**Mus musculus Myh7b, Myosin-7B**

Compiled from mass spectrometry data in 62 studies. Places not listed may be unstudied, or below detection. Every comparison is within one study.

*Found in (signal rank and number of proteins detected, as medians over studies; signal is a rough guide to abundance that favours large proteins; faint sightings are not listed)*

- tendon	#38 of 2300 (1 study)
- muscle	#270 of 3500 (2 studies, 62 to 480)
- diaphragm	#430 of 6100 (1 study)
- skeletal muscle fibers	#290 of 1500 (3 studies, 46 to 550)
- J774A.1 cells (Mus musculus with Mycobacterium smegmatis)	#160 of 430 (1 study)
- right ventricle	#500 of 3500 (2 studies, 280 to 710)
- gastrocnemius muscle	#630 of 4100 (3 studies, 350 to 660)
- J774A.1 cells	#220 of 430 (1 study)
- cardiomyocytes	#400 of 1300 (3 studies, 240 to 720)
- quadriceps muscle	#730 of 4000 (3 studies, 700 to 2600)
- soleus muscle	#750 of 3300 (4 studies, 160 to 2300)
- left ventricle	#1000 of 4800 (3 studies, 320 to 3700)
- heart	#1100 of 4200 (9 studies, middle half 860 to 1600)
- CLU177 cells	#1300 of 4100 (1 study)
- skeletal muscle	#1200 of 3500 (10 studies, middle half 230 to 1500)
- cortical GFP-negative cells	#1500 of 3900 (2 studies, 1400 to 1500)
- cancer-associated fibroblasts	#1900 of 5500 (1 study)
- cytotoxic T cells	#2100 of 6800 (2 studies, 2000 to 2100)
- tibialis anterior muscle	#1200 of 2000 (3 studies, 410 to 1600)
- heart infarct border zone	#1900 of 2900 (1 study)
- immortalized bone marrow-derived macrophages	#2600 of 5100 (1 study)
- colon (Mus musculus with Citrobacter rodentium)	#2700 of 4700 (1 study)
- mini-oocytes	#3200 of 6000 (1 study)
- embryonic stem cells	#3800 of 7200 (1 study)
- fibroblasts	#4800 of 7900 (1 study)

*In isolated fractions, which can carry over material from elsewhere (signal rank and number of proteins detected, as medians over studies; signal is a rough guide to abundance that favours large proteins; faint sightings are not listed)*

- skeletal muscle, myofibrillar fraction	#70 of 1100 (1 study)
- heart, decellularized extracellular matrix	#120 of 2600 (1 study)

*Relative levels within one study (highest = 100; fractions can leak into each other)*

- skeletal muscle 100, brain 52

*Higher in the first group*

- CAG-TFAM overexpression vs control, in skeletal muscle of C57BL/6N mice: 2.8x (n=4)
- proximal tubule megalin deletion vs Cre-negative control, before cardiac arrest and CPR, in 24 h urine collections from adult LRP2(fl/fl);apoE-Cre mice: 4.4x (n=2)

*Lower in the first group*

- T-cadherin siRNA vs control siRNA, in C2C12 mouse myotubes: 2.4x (n=4)
- Pkp2 conditional knockout vs control, in right ventricle of mice: 3.8x (n=5)

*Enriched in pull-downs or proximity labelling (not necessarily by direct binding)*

- Anxa1-Cre APEX2 pull-down vs Cre-negative control, Lrrk2 G2019S vehicle, in streptavidin pull-downs of APEX2-biotinylated proteins from the striatum of adult mice with Anxa1-Cre-targeted dopamine axons: 15x (n=3)

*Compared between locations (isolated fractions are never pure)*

- GFP-positive interneurons vs GFP-negative cells, both from sham mice, in Mus musculus: 4.6x lower (n=6)
- GFP-positive interneurons vs GFP-negative cells, both sham, in Mus musculus: 2.2x higher (n=6)
- epithelial cell-enriched fraction vs whole jejunum tissue, in Mus musculus: 1.6x higher (n=9)